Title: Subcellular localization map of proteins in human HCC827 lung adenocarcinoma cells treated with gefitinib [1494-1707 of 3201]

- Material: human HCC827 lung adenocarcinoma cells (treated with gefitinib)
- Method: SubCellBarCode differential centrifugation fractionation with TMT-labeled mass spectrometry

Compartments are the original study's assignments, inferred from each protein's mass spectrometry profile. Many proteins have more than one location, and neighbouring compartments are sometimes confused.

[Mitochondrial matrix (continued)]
ABHD11 (sn-1-specific diacylglycerol lipase ABHD11); ACAA2 (3-ketoacyl-CoA thiolase, mitochondrial); ACAD10 (Acyl-CoA dehydrogenase family member 10); ACAD8 (Isobutyryl-CoA dehydrogenase, mitochondrial); ACADM (Medium-chain specific acyl-CoA dehydrogenase, mitochondrial); ACADS (Short-chain specific acyl-CoA dehydrogenase, mitochondrial); ACADSB (Short/branched chain specific acyl-CoA dehydrogenase, mitochondrial); ACADVL (Very long-chain specific acyl-CoA dehydrogenase, mitochondrial); ACAT1 (Acetyl-CoA acetyltransferase, mitochondrial); ACO2 (Aconitate hydratase, mitochondrial); ACOT9 (Acyl-coenzyme A thioesterase 9, mitochondrial); ACSF2 (Medium-chain acyl-CoA ligase ACSF2, mitochondrial); ACSF3 (Malonate--CoA ligase ACSF3, mitochondrial); ACSS1 (Acetyl-coenzyme A synthetase 2-like, mitochondrial); AK3 (GTP:AMP phosphotransferase AK3, mitochondrial); AK4 (Adenylate kinase 4, mitochondrial); ALAS1 (5-aminolevulinate synthase, non-specific, mitochondrial); ALDH18A1 (Delta-1-pyrroline-5-carboxylate synthase); ALDH1B1 (Aldehyde dehydrogenase X, mitochondrial); ALDH1L2 (Mitochondrial 10-formyltetrahydrofolate dehydrogenase); ALDH2 (Aldehyde dehydrogenase, mitochondrial); ALDH4A1 (Delta-1-pyrroline-5-carboxylate dehydrogenase, mitochondrial); ALDH5A1 (Succinate-semialdehyde dehydrogenase, mitochondrial); ALDH6A1 (Methylmalonate-semialdehyde/malonate-semialdehyde dehydrogenase [acylating], mitochondrial); ALKBH7 (Alpha-ketoglutarate-dependent dioxygenase alkB homolog 7, mitochondrial).
ATPAF1 (ATP synthase mitochondrial F1 complex assembly factor 1); AUH (Methylglutaconyl-CoA hydratase, mitochondrial); BCAT2 (Branched-chain-amino-acid aminotransferase, mitochondrial); C1QBP (Complement component 1 Q subcomponent-binding protein, mitochondrial); C1orf226 (Uncharacterized protein C1orf226); C8orf82 (UPF0598 protein C8orf82); CARS2 (Probable cysteine--tRNA ligase, mitochondrial); CBR4 (3-oxoacyl-[acyl-carrier-protein] reductase); CDK5RAP1 (Mitochondrial tRNA methylthiotransferase CDK5RAP1); CLPB (Mitochondrial disaggregase); CLPP (ATP-dependent Clp protease proteolytic subunit, mitochondrial); CLPX (ATP-dependent clpX-like chaperone, mitochondrial); CNTROB (Centrobin): UniProt gives cytoplasm and cytoskeleton; COQ9 (Ubiquinone biosynthesis protein COQ9, mitochondrial); CS (Citrate synthase, mitochondrial); D2HGDH (D-2-hydroxyglutarate dehydrogenase, mitochondrial); DARS2 (Aspartate--tRNA ligase, mitochondrial); DECR1 (2,4-dienoyl-CoA reductase [(3E)-enoyl-CoA-producing], mitochondrial); DHTKD1 (2-oxoadipate dehydrogenase complex component E1); DLG1 (Disks large homolog 1): UniProt gives cell membrane and basolateral cell membrane; DNAJC11 (DnaJ homolog subfamily C member 11); EARS2 (Nondiscriminating glutamyl-tRNA synthetase EARS2, mitochondrial); ECH1 (Delta(3,5)-Delta(2,4)-dienoyl-CoA isomerase, mitochondrial); ECHDC3 (Enoyl-CoA hydratase domain-containing protein 3, mitochondrial); ECHS1 (Enoyl-CoA hydratase, mitochondrial).
EPB41 (Protein 4.1): UniProt gives cytoplasm and cytoskeleton; ETFA (Electron transfer flavoprotein subunit alpha, mitochondrial); ETHE1 (Persulfide dioxygenase ETHE1, mitochondrial); FAHD1 (Oxaloacetate tautomerase FAHD1, mitochondrial); FASTKD1 (FAST kinase domain-containing protein 1, mitochondrial); FASTKD2 (FAST kinase domain-containing protein 2, mitochondrial); FASTKD5 (FAST kinase domain-containing protein 5, mitochondrial); FDXR (NADPH:adrenodoxin oxidoreductase, mitochondrial); FECH (Ferrochelatase, mitochondrial); GCAT (2-amino-3-ketobutyrate coenzyme A ligase, mitochondrial); GCDH (Glutaryl-CoA dehydrogenase, mitochondrial); GCSH (Glycine cleavage system H protein, mitochondrial); GFM1 (Elongation factor G, mitochondrial); GFM2 (Ribosome-releasing factor 2, mitochondrial); GLRX5 (Glutaredoxin-related protein 5, mitochondrial); GLS (Glutaminase kidney isoform, mitochondrial); GLUD1 (Glutamate dehydrogenase 1, mitochondrial); GOT2 (Aspartate aminotransferase, mitochondrial); GPT2 (Alanine aminotransferase 2); GRPEL1 (GrpE protein homolog 1, mitochondrial); GRPEL2 (GrpE protein homolog 2, mitochondrial); GTPBP3 (5-taurinomethyluridine-[tRNA] synthase subunit GTPB3, mitochondrial); GUF1 (Translation factor GUF1, mitochondrial); HADH (Hydroxyacyl-coenzyme A dehydrogenase, mitochondrial); HDHD3 (Haloacid dehalogenase-like hydrolase domain-containing protein 3).
HIBADH (3-hydroxyisobutyrate dehydrogenase, mitochondrial); HINT2 (Adenosine 5'-monophosphoramidase HINT2); HIP1 (Huntingtin-interacting protein 1): UniProt gives cytoplasm and nucleus; HK1 (Hexokinase-1); HMGCL (Hydroxymethylglutaryl-CoA lyase, mitochondrial); HSD17B10 (3-hydroxyacyl-CoA dehydrogenase type-2); HSD17B8 ((3R)-3-hydroxyacyl-CoA dehydrogenase); HSDL2 (Hydroxysteroid dehydrogenase-like protein 2); HSPA9 (Stress-70 protein, mitochondrial); HSPD1 (60 kDa heat shock protein, mitochondrial); HSPE1 (10 kDa heat shock protein, mitochondrial); IARS2 (Isoleucine--tRNA ligase, mitochondrial); IBA57 (Iron-sulfur cluster assembly factor IBA57, mitochondrial); IDH2 (Isocitrate dehydrogenase [NADP], mitochondrial); IDH3A (Isocitrate dehydrogenase [NAD] subunit alpha, mitochondrial); IDH3B (Isocitrate dehydrogenase [NAD] subunit beta, mitochondrial); IDH3G (Isocitrate dehydrogenase [NAD] subunit gamma, mitochondrial); ISOC2 (Isochorismatase domain-containing protein 2): UniProt gives cytoplasm and nucleus; IVD (Isovaleryl-CoA dehydrogenase, mitochondrial); KRT18 (Keratin, type I cytoskeletal 18): UniProt gives nucleus and cytoplasm; L2HGDH (L-2-hydroxyglutarate dehydrogenase, mitochondrial); LARS2 (Leucine--tRNA ligase, mitochondrial); LIAS (Lipoyl synthase, mitochondrial); LIPT1 (Lipoyl amidotransferase LIPT1, mitochondrial); LONP1 (Lon protease homolog, mitochondrial).
LRPPRC (Leucine-rich PPR motif-containing protein, mitochondrial); LYRM4 (LYR motif-containing protein 4); LYRM7 (Complex III assembly factor LYRM7); MACROD1 (ADP-ribose glycohydrolase MACROD1): UniProt gives nucleus; MALSU1 (Mitochondrial assembly of ribosomal large subunit protein 1); MARS2 (Methionine--tRNA ligase, mitochondrial); MCAT (Malonyl-CoA-acyl carrier protein transacylase, mitochondrial); MCCC1 (Methylcrotonoyl-CoA carboxylase subunit alpha, mitochondrial); MCCC2 (Methylcrotonoyl-CoA carboxylase beta chain, mitochondrial); MDH2 (Malate dehydrogenase, mitochondrial); ME2 (NAD-dependent malic enzyme, mitochondrial); MECR (Enoyl-[acyl-carrier-protein] reductase, mitochondrial); METTL15 (12S rRNA N(4)-cytidine methyltransferase METTL15); MGME1 (Mitochondrial genome maintenance exonuclease 1); MIPEP (Mitochondrial intermediate peptidase); MLYCD (Malonyl-CoA decarboxylase, mitochondrial); MMAA (Methylmalonic aciduria type A protein, mitochondrial); MMAB (Corrinoid adenosyltransferase MMAB); MPP7 (MAGUK p55 subfamily member 7): UniProt gives membrane and lateral cell membrane; MRRF (Ribosome-recycling factor, mitochondrial); MSRB2 (Methionine-R-sulfoxide reductase B2, mitochondrial); MTFMT (Methionyl-tRNA formyltransferase, mitochondrial); MTG2 (Mitochondrial ribosome-associated GTPase 2); MTHFD1L (Monofunctional C1-tetrahydrofolate synthase, mitochondrial); MTHFD2 (Bifunctional methylenetetrahydrofolate dehydrogenase/cyclohydrolase, mitochondrial).
MTIF2 (Translation initiation factor IF-2, mitochondrial); MTIF3 (Translation initiation factor IF-3, mitochondrial); MTO1 (5-taurinomethyluridine-[tRNA] synthase subunit MTO1, mitochondrial); MTRF1L (Peptide chain release factor 1-like, mitochondrial); NARS2 (Asparaginyl-tRNA synthetase); NDUFAB1 (Acyl carrier protein, mitochondrial); NDUFAF5 (Arginine-hydroxylase NDUFAF5, mitochondrial); NDUFAF7 (Protein arginine methyltransferase NDUFAF7, mitochondrial); NFS1 (Cysteine desulfurase); NIPSNAP1 (Protein NipSnap homolog 1); NIPSNAP3A (Protein NipSnap homolog 3A): UniProt gives cytoplasm and cytosol; NSUN3 (tRNA (cytosine(34)-C(5))-methyltransferase, mitochondrial); NT5DC2 (5'-nucleotidase domain-containing protein 2): UniProt gives cytoplasm; NT5DC3 (5'-nucleotidase domain-containing protein 3); NUBPL (Iron-sulfur cluster transfer protein NUBPL); NUDT19 (Acyl-coenzyme A diphosphatase NUDT19): UniProt gives peroxisome; NUDT6 (Nucleoside diphosphate-linked moiety X motif 6); OAT (Ornithine aminotransferase, mitochondrial); OSGEPL1 (tRNA N6-adenosine threonylcarbamoyltransferase, mitochondrial); OXCT1 (Succinyl-CoA:3-ketoacid coenzyme A transferase 1, mitochondrial); OXNAD1 (Oxidoreductase NAD-binding domain-containing protein 1); OXSM (3-oxoacyl-[acyl-carrier-protein] synthase, mitochondrial); PALM3 (Paralemmin-3): UniProt gives cytoplasm and cell membrane; PC (Pyruvate carboxylase, mitochondrial); PCCB (Propionyl-CoA carboxylase beta chain, mitochondrial).
PCK2 (Phosphoenolpyruvate carboxykinase [GTP], mitochondrial); PDK1 ([Pyruvate dehydrogenase (acetyl-transferring)] kinase isozyme 1, mitochondrial); PDK2 ([Pyruvate dehydrogenase (acetyl-transferring)] kinase isozyme 2, mitochondrial); PDP1 ([Pyruvate dehydrogenase [acetyl-transferring]]-phosphatase 1, mitochondrial); PDP2 ([Pyruvate dehydrogenase [acetyl-transferring]]-phosphatase 2, mitochondrial); PDPR (Pyruvate dehydrogenase phosphatase regulatory subunit, mitochondrial); PDSS1 (All trans-polyprenyl-diphosphate synthase PDSS1); PDSS2 (All trans-polyprenyl-diphosphate synthase PDSS2); PITRM1 (Presequence protease, mitochondrial); PKP4 (Plakophilin-4): UniProt gives cell junction and desmosome; PMPCA (Mitochondrial-processing peptidase subunit alpha); PMPCB (Mitochondrial-processing peptidase subunit beta); PNPT1 (Polyribonucleotide nucleotidyltransferase 1, mitochondrial); POLDIP2 (Polymerase delta-interacting protein 2); POLG (DNA polymerase subunit gamma-1); POLG2 (DNA polymerase subunit gamma-2); PPIF (Peptidyl-prolyl cis-trans isomerase F, mitochondrial); PPOX (Protoporphyrinogen oxidase); PPTC7 (Protein phosphatase PTC7 homolog); PRDX3 (Thioredoxin-dependent peroxide reductase, mitochondrial); PTCD2 (Pentatricopeptide repeat-containing protein 2, mitochondrial); PTGES2 (Prostaglandin E synthase 2): UniProt gives Golgi and cytoplasm; PYCR1 (Pyrroline-5-carboxylate reductase 1, mitochondrial); PYCR2 (Pyrroline-5-carboxylate reductase 2); QRSL1 (Glutamyl-tRNA(Gln) amidotransferase subunit A, mitochondrial).
RARS2 (Probable arginine--tRNA ligase, mitochondrial); RSAD1 (Radical S-adenosyl methionine domain-containing protein 1, mitochondrial); RTN4IP1 (NAD(P)H oxidoreductase RTN4IP1, mitochondrial); SDR39U1 (Epimerase family protein SDR39U1); SHMT2 (Serine hydroxymethyltransferase, mitochondrial); SLIRP (SRA stem-loop-interacting RNA-binding protein, mitochondrial); SNTB1 (Beta-1-syntrophin): UniProt gives cell membrane and sarcolemma; SPATA20 (Spermatogenesis-associated protein 20): UniProt gives secreted; SPRYD4 (SPRY domain-containing protein 4); SUCLA2 (Succinate--CoA ligase [ADP-forming] subunit beta, mitochondrial); SUCLG1 (Succinate--CoA ligase [ADP/GDP-forming] subunit alpha, mitochondrial); SUCLG2 (Succinate--CoA ligase [GDP-forming] subunit beta, mitochondrial); SUPV3L1 (ATP-dependent RNA helicase SUPV3L1, mitochondrial); TACO1 (Translational activator of cytochrome c oxidase 1); TARS2 (Threonine--tRNA ligase, mitochondrial); TBRG4 (FAST kinase domain-containing protein 4); TCAIM (T-cell activation inhibitor, mitochondrial); TFB2M (Dimethyladenosine transferase 2, mitochondrial); THNSL1 (Threonine synthase-like 1); TMLHE (Trimethyllysine dioxygenase, mitochondrial); TRAP1 (Heat shock protein 75 kDa, mitochondrial); TRMT10C (tRNA methyltransferase 10 homolog C); TRMT2B (tRNA (uracil-5-)-methyltransferase homolog B); TRMT61B (tRNA (adenine(58)-N(1))-methyltransferase, mitochondrial); TRMU (Mitochondrial tRNA-specific 2-thiouridylase 1).
TSFM (Elongation factor Ts, mitochondrial); TST (Thiosulfate sulfurtransferase); TUFM (Elongation factor Tu, mitochondrial); TXN2 (Thioredoxin, mitochondrial); TXNRD2 (Thioredoxin reductase 2, mitochondrial); UTRN (Utrophin): UniProt gives postsynaptic cell membrane and cytoplasm; VWA8 (von Willebrand factor A domain-containing protein 8); WARS2 (Tryptophan--tRNA ligase, mitochondrial); XPNPEP3 (Xaa-Pro aminopeptidase 3); YARS2 (Tyrosine--tRNA ligase, mitochondrial).

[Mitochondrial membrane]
ABCB10 (ATP-binding cassette sub-family B member 10, mitochondrial); ABCB7 (Iron-sulfur clusters transporter ABCB7, mitochondrial); ABCB8 (Mitochondrial potassium channel ATP-binding subunit); ACAD9 (Complex I assembly factor ACAD9, mitochondrial).